**Single-stranded-DNA-specific exonuclease RecJ (recJ), Pseudomonas putida [Q88MU1]**

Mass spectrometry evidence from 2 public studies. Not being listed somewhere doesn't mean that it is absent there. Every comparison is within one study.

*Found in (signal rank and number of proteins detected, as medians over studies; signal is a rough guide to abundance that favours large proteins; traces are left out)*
cultured cells — no. 1200 of 2300 (1 study)

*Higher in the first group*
0.5 uM PQQ vs DMSO, start-phase culture — Pseudomonas putida KT2440 cells — 1.6-fold (n=4)
50 uM PQQ vs DMSO, start-phase culture — Pseudomonas putida KT2440 cells — 1.9-fold (n=4)